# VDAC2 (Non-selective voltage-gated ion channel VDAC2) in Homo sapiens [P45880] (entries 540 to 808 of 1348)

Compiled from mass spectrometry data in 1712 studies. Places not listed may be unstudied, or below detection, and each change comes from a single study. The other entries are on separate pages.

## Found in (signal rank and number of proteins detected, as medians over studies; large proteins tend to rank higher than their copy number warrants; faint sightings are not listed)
• endometrial stromal cells  #170 of 1300 (1 study)
• SIG-M5 cells  #370 of 5800 (1 study)
• RERF-LC-KJ cells  #280 of 3300 (1 study)
• A549-ACE2 cells (Homo sapiens with Severe acute respiratory syndrome-related coronavirus)  #360 of 5700 (1 study)
• foreskin fibroblasts  #260 of 3000 (3 studies, 230 to 1400)
• SeAx cells  #280 of 3500 (1 study)
• CD34+ hematopoietic stem/progenitor cells  #410 of 7000 (1 study)
• SD-1 cells  #370 of 5700 (1 study)
• HCC827 cells  #330 of 4500 (2 studies, 210 to 440)
• U-937 cells  #360 of 5400 (6 studies, 220 to 670)
• dorsolateral prefrontal cortex  #260 of 2800 (1 study)
• A549-ACE2 cells  #370 of 5700 (3 studies, 300 to 470)
• hepatocyte-like cells  #280 of 3300 (1 study)
• hair shaft  #83 of 280 (2 studies, 50 to 120)
• SCC13 cells  #330 of 4400 (1 study)
• SET-2 cells  #380 of 5900 (1 study)
• hESC-derived organoids  #420 of 7200 (1 study)
• U1 cells (Homo sapiens with Human immunodeficiency virus 1)  #400 of 6400 (1 study)
• OCI-AML5 cells  #380 of 5900 (1 study)
• HFFF-TERT fibroblasts (Homo sapiens with Vaccinia virus)  #420 of 6900 (2 studies, 290 to 550)
• olfactory mucosa  #290 of 3300 (1 study)
• pancreatic duct-like organoids  #360 of 5200 (2 studies, 71 to 660)
• hepatocyte spheroids  #290 of 3200 (3 studies, 230 to 380)
• skin fibroblasts  #320 of 3900 (10 studies, middle half 260 to 370)
• neuroblastoma cells  #200 of 1600 (3 studies, 190 to 420)
• colorectal cancer organoids  #350 of 4600 (4 studies, 83 to 980)
• CD8+ T cells  #250 of 2400 (4 studies, 160 to 350)
• CD4+ T cells  #370 of 5200 (4 studies, 52 to 480)
• P12-ICHIKAWA cells  #300 of 3300 (1 study)
• meibomian gland carcinoma cells  #320 of 3800 (1 study)
• rectal cancer  #330 of 4000 (1 study)
• RD cells (Homo sapiens with Enterovirus A71)  #260 of 2600 (1 study)
• blood platelets  #260 of 2600 (4 studies, 210 to 540)
• iPSC-derived myoblasts  #390 of 5700 (1 study)
• induced regulatory T cells  #300 of 3500 (1 study)
• ovarian carcinoma  #340 of 4400 (1 study)
• dermal microvascular endothelial cells  #420 of 6700 (2 studies, 160 to 690)
• 786-O cells  #230 of 1900 (2 studies, 210 to 240)
• NCI-H1650 cells  #300 of 3300 (1 study)
• dermal lymphatic endothelial cells  #360 of 4600 (1 study)
• embryo  #180 of 1200 (1 study)
• small airway  #270 of 2600 (1 study)
• bronchial epithelial cells  #320 of 3700 (3 studies, 35 to 330)
• H1975 cells  #290 of 3000 (1 study)
• Huh7 xenograft tumor (Homo sapiens with Mus musculus)  #350 of 4400 (1 study)
• JJN-3 cells  #480 of 8400 (1 study)
• BEAS-2B cells  #260 of 2500 (3 studies, 240 to 350)
• epidermis of skin equivalent  #320 of 3700 (1 study)
• ascending colon  #260 of 2300 (1 study)
• H226 cells  #300 of 3100 (1 study)
• kidney  #290 of 3000 (9 studies, middle half 220 to 360)
• EBC-1 cells  #380 of 5000 (2 studies, 360 to 400)
• HUVEC-CS cells  #420 of 5900 (1 study)
• glioblastoma  #320 of 3400 (8 studies, middle half 240 to 470)
• Capan-2 cells  #270 of 2400 (3 studies, 130 to 330)
• luminal progenitor cells  #410 of 5800 (1 study)
• QH cells  #320 of 3500 (1 study)
• activated CD4+ T cells  #320 of 3400 (1 study)
• WM239A cells  #460 of 7200 (1 study)
• RPTEC/TERT1 cells  #310 of 3300 (2 studies, 270 to 360)
• osteosarcoma cells  #460 of 7100 (1 study)
• intermediate monocytes  #350 of 4100 (1 study)
• SK-HEP-1 cells  #330 of 3600 (1 study)
• adrenal medulla  #270 of 2400 (1 study)
• HaCaT cells  #260 of 2200 (10 studies, middle half 130 to 300)
• skeletal muscle organoids  #170 of 920 (1 study)
• A549 cells (Homo sapiens with Human adenovirus C serotype 5)  #410 of 5600 (1 study)
• UMRC-2 cells  #270 of 2400 (1 study)
• endometrial organoids  #180 of 1100 (1 study)
• iPS cells  #320 of 3400 (5 studies, 120 to 460)
• meningioma  #220 of 1600 (2 studies, 220 to 230)
• AML blasts  #420 of 5800 (2 studies, 250 to 590)
• lung  #320 of 3400 (9 studies, middle half 230 to 400)
• lung airway cells  #210 of 1500 (1 study)
• metastatic tumor  #250 of 2100 (1 study)
• tumor  #440 of 6200 (1 study)
• RPMI-8226 cells  #390 of 4900 (3 studies, 330 to 460)
• colon mucosa  #340 of 3700 (4 studies, 300 to 500)
• meninges  #290 of 2800 (2 studies, 230 to 350)
• MEL202 R625G-DEG cells  #500 of 7900 (1 study)
• HFFF-TERT fibroblasts  #460 of 6900 (2 studies, 320 to 610)
• TEX cells  #460 of 6800 (1 study)
• epidermis  #240 of 1900 (5 studies, 130 to 1200)
• SNU-423 cells  #450 of 6600 (1 study)
• bone marrow plasma cells  #390 of 4900 (2 studies, 180 to 610)
• MelJuSo cells  #400 of 5000 (2 studies, 270 to 530)
• pancreatic cancer cell lines  #330 of 3500 (1 study)
• gingival epithelial cells  #190 of 1100 (1 study)
• OCI-AML3 cells  #400 of 5100 (2 studies, 380 to 410)
• MDA-MB-436 cells  #230 of 1600 (1 study)
• HPAC cells  #280 of 2400 (3 studies, 240 to 300)
• pancreatic islets  #380 of 4700 (3 studies, 190 to 610)
• high-grade glioma  #330 of 3500 (2 studies, 110 to 550)
• premotor cortex  #340 of 3700 (1 study)
• testicular peritubular cells  #290 of 2600 (2 studies, 200 to 370)
• bone marrow stromal cells  #300 of 2800 (2 studies, 260 to 340)
• A375 cells  #430 of 5800 (15 studies, middle half 220 to 540)
• H292 cells  #230 of 1700 (1 study)
• SW1990 cells  #480 of 7000 (1 study)
• lymph node  #260 of 2000 (1 study)
• Huh7 cells (Homo sapiens with Zika virus)  #240 of 1800 (1 study)
• tumor-associated macrophages  #390 of 4700 (2 studies, 250 to 530)
• thyroid  #250 of 1900 (3 studies, 120 to 640)
• lymphoblastoid cells  #350 of 3600 (2 studies, 310 to 390)
• PL-21 cells  #440 of 5700 (1 study)
• stem cell-derived islets  #400 of 4700 (1 study)
• colon  #380 of 4300 (9 studies, middle half 230 to 480)
• urinary bladder  #330 of 3100 (2 studies, 280 to 380)
• honeycomb cyst airway  #350 of 3500 (1 study)
• prostate  #300 of 2500 (4 studies, 260 to 660)
• articular cartilage  #370 of 3800 (2 studies, 320 to 410)
• peripheral blood mononuclear cells  #460 of 5900 (5 studies, 68 to 670)
• coronary artery endothelial cells  #370 of 3900 (4 studies, 100 to 800)
• MCF7 and T47D cells  #510 of 7400 (1 study)
• aortic valve  #370 of 3800 (1 study)
• bone marrow mesenchymal progenitor cells  #360 of 3500 (1 study)
• HCC38 cells  #190 of 960 (1 study)
• epithelium overlying fibroblastic foci  #310 of 2500 (1 study)
• lung alveoli  #250 of 1700 (1 study)
• iPSC-derived neural stem cells (Homo sapiens with Zika virus)  #240 of 1500 (1 study)
• neural stem cell spheroids  #320 of 2600 (1 study)
• IMR-32 cells  #350 of 3200 (1 study)
• anus  #310 of 2600 (1 study)
• gingiva  #230 of 1400 (1 study)
• vertebra bone marrow  #460 of 5400 (1 study)
• naive B cells  #360 of 3300 (2 studies, 200 to 520)
• sensorimotor cortex  #350 of 3200 (1 study)
• SNU-C5 cells (Homo sapiens with Escherichia coli)  #600 of 9100 (1 study)
• memory T cells  #470 of 5500 (1 study)
• iPSC-derived neuronal cells  #550 of 7600 (1 study)
• ovary  #380 of 3600 (2 studies, 300 to 460)
• sonicate fluid  #330 of 2700 (1 study)
• myotubes  #320 of 2500 (3 studies, 84 to 610)
• osteoblasts  #540 of 7100 (1 study)
• ileum  #380 of 3500 (1 study)
• SiHa cells (Homo sapiens with Human papillomavirus type 16)  #400 of 3900 (1 study)
• cerebellar cortex  #220 of 1100 (2 studies, 62 to 380)
• trophoblast stem cells  #470 of 5200 (2 studies, 290 to 640)
• HEK293T cells (Homo sapiens with Severe acute respiratory syndrome coronavirus 2)  #470 of 5200 (1 study)
• pelvis  #480 of 5400 (1 study)
• platelets  #360 of 3100 (7 studies, 190 to 600)
• HFFF2 cells  #540 of 6700 (1 study)
• MM.1S cells  #490 of 5600 (8 studies, middle half 220 to 720)
• colorectal adenoma  #470 of 5200 (2 studies, 380 to 570)
• oocytes  #290 of 1900 (1 study)
• cultured breast cell line  #560 of 6900 (1 study)
• LM2 cells  #580 of 7400 (1 study)
• BJ-5ta cells  #540 of 6400 (1 study)
• skull  #440 of 4200 (2 studies, 340 to 530)
• PNT1A cells  #490 of 5300 (1 study)
• HCA2 fibroblasts  #300 of 2000 (1 study)
• myospheres  #340 of 2500 (1 study)
• colon organoids  #390 of 3300 (3 studies, 250 to 950)
• SGBS preadipocytes  #350 of 2600 (1 study)
• exocrine pancreas parenchyma  #340 of 2500 (1 study)
• NUGC cells  #320 of 2200 (1 study)
• NCH82 cells  #350 of 2600 (1 study)
• HCCLM3 cells  #530 of 5800 (1 study)
• T2 cells  #470 of 4700 (1 study)
• KGN cells  #440 of 4100 (3 studies, 250 to 520)
• mesenchymal stem cells  #480 of 4800 (4 studies, 44 to 1900)
• SNU-C5 cells  #630 of 8000 (1 study)
• ABC-1 cells  #400 of 3300 (1 study)
• lens capsule  #180 of 680 (2 studies, 130 to 240)
• epiretinal membrane  #240 of 1200 (1 study)
• Hep3B2.1-7 cells  #570 of 6600 (1 study)
• alveoli  #260 of 1400 (1 study)
• pancreatic tumor stroma  #310 of 1900 (1 study)
• LX-2 cells  #610 of 7300 (2 studies, 450 to 760)
• brain capillary  #140 of 390 (1 study)
• HFFF-TERT fibroblasts (Homo sapiens with human cytomegalovirus)  #540 of 5800 (1 study)
• fibroblasts (Homo sapiens with Human betaherpesvirus 5)  #590 of 6900 (1 study)
• monocyte-derived dendritic cells  #330 of 2100 (1 study)
• middle temporal gyrus  #410 of 3200 (1 study)
• Expi293F cells  #420 of 3400 (1 study)
• GSC456 glioblastoma stem cells  #600 of 7000 (1 study)
• bone marrow reticulocytes  #300 of 1700 (1 study)
• subcutaneous adipose tissue  #400 of 3100 (4 studies, 230 to 570)
• intervertebral disc (Homo sapiens with Mycobacterium tuberculosis)  #270 of 1400 (1 study)
• stem cell-derived cardiomyocyte aggregates  #460 of 4000 (1 study)
• distal colon  #290 of 1600 (1 study)
• differentiated SH-SY5Y cells  #270 of 1300 (1 study)
• adipocytes  #450 of 3700 (2 studies, 320 to 570)
• aortic smooth muscle cells  #530 of 5300 (1 study)
• skin  #310 of 1800 (15 studies, middle half 240 to 360)
• THP-1 cells (Homo sapiens with Mycobacterium marinum)  #410 of 3100 (1 study)
• visceral adipose tissue  #350 of 2300 (3 studies, 310 to 610)
• terminal ileum  #290 of 1500 (1 study)
• proximal colon  #290 of 1600 (1 study)
• esophageal epithelium  #370 of 2500 (1 study)
• pancreatic neuroendocrine neoplasm  #630 of 7000 (1 study)
• MCF7-TR cells  #270 of 1300 (1 study)
• iris  #400 of 2800 (1 study)
• SU-DIPGXIII cells  #390 of 2600 (1 study)
• Burkitt lymphoma tumor  #530 of 4900 (1 study)
• A549 cells (Homo sapiens with Simian adenovirus Y25 with Severe acute respiratory syndrome coronavirus 2)  #610 of 6400 (1 study)
• liver microtissues  #280 of 1300 (1 study)
• OPM-2 cells  #690 of 8100 (1 study)
• lung fibroblasts on scaffold  #150 of 390 (1 study)
• AML cells  #600 of 5800 (4 studies, 150 to 1000)
• femoral artery  #470 of 3600 (1 study)
• liver  #540 of 4700 (21 studies, middle half 370 to 630)
• hepatocytes  #470 of 3500 (7 studies, 300 to 650)
• gingival crevicular fluid (Homo sapiens with microbial community)  #390 of 2500 (1 study)
• BeWo b30 cells  #500 of 4000 (1 study)
• sputum  #370 of 2200 (2 studies, 340 to 410)
• vestibular schwannoma  #180 of 530 (1 study)
• mature scar  #300 of 1400 (1 study)
• synovial fibroblasts  #380 of 2200 (3 studies, 230 to 1000)
• saliva (microbial community with Homo sapiens)  #270 of 1100 (1 study)
• pleura  #600 of 5500 (1 study)
• carotid atherosclerotic plaque  #440 of 3000 (2 studies, 360 to 520)
• MRC-5 cells (Homo sapiens with Simian adenovirus Y25 with Severe acute respiratory syndrome coronavirus 2)  #620 of 5900 (1 study)
• monocytes  #440 of 2900 (4 studies, 140 to 1400)
• HFFF-TERT fibroblasts (Homo sapiens with Human betaherpesvirus 5)  #690 of 7000 (2 studies, 660 to 720)
• iPSC-derived neural stem cells (Homo sapiens with Dengue virus)  #320 of 1500 (1 study)
• LP-1 cells  #740 of 8100 (1 study)
• breast  #430 of 2600 (5 studies, 380 to 720)
• regulatory T cells  #460 of 3100 (1 study)
• umbilical cord blood  #390 of 2200 (1 study)
• small intestine epithelium  #250 of 890 (1 study)
• CD3+ T cells  #470 of 3100 (1 study)
• A431/CCKBR cells  #500 of 3500 (1 study)
• oral squamous cell carcinoma  #570 of 4600 (1 study)
• urothelial cells  #730 of 7500 (1 study)
• urothelial cells (Homo sapiens with BK polyomavirus)  #740 of 7500 (1 study)
• aortic endothelial cells  #670 of 6100 (2 studies, 330 to 1000)
• chorionic villi  #290 of 1100 (2 studies, 170 to 410)
• MOLT-4 cells  #640 of 5600 (2 studies, 500 to 780)
• glomeruli  #300 of 1200 (4 studies, 150 to 480)
• THP-1 macrophages (Homo sapiens with Vaccinia virus)  #740 of 7200 (1 study)
• oral squamous cell carcinoma tissue  #360 of 1700 (1 study)
• fibroblastic foci  #390 of 2000 (2 studies, 300 to 480)
• hepatic progenitor cells  #510 of 3400 (1 study)
• cervix  #190 of 460 (1 study)
• lens  #280 of 980 (1 study)
• endometrium  #560 of 4000 (1 study)
• ventricular zone  #460 of 2600 (1 study)
• mitral valve  #490 of 3000 (1 study)
• glomerulus  #360 of 1600 (6 studies, 140 to 450)
• spinal cord  #260 of 820 (1 study)
• colon submucosa/wall  #500 of 3000 (1 study)
• breast lobules  #280 of 900 (1 study)
• BxPC-3 cells  #490 of 2800 (4 studies, 210 to 730)
• naive T cells  #680 of 5400 (1 study)
• bronchoalveolar lavage fluid  #530 of 3200 (2 studies, 110 to 950)
• HFE cells  #380 of 1700 (1 study)
• HCT-15 cells  #720 of 5900 (2 studies, 220 to 1200)
• dental pulp  #280 of 870 (1 study)
• giant cell tumor of bone cells  #800 of 7000 (1 study)
• stem cell-derived cerebral organoids  #710 of 5600 (1 study)
• endothelial cells  #500 of 2700 (2 studies, 220 to 770)
• vertebral bone  #180 of 360 (1 study)
• pancreas  #500 of 2600 (7 studies, 160 to 1100)
• conventional CD4+ T cells  #530 of 3000 (1 study)
• intervertebral disc  #370 of 1400 (1 study)
• BT40 cells  #670 of 4600 (1 study)
• myoblasts  #520 of 2700 (2 studies, 280 to 760)
• LN-18 cells  #480 of 2300 (1 study)
• pancreatic ductal adenocarcinoma cells  #380 of 1400 (1 study)
• placental villi (Homo sapiens with Zika virus)  #570 of 3200 (1 study)
• thymus  #560 of 3100 (1 study)
• skin dermal-epidermal junction  #310 of 920 (1 study)
• LN-229 cells  #450 of 2000 (2 studies, 160 to 750)
• melanoma  #880 of 7300 (3 studies, 490 to 3000)
• BJ fibroblasts  #510 of 2500 (1 study)
• tubulointerstitium  #370 of 1300 (1 study)
• infrarenal aorta  #500 of 2300 (1 study)
• nasal mucosa  #520 of 2400 (2 studies, 420 to 610)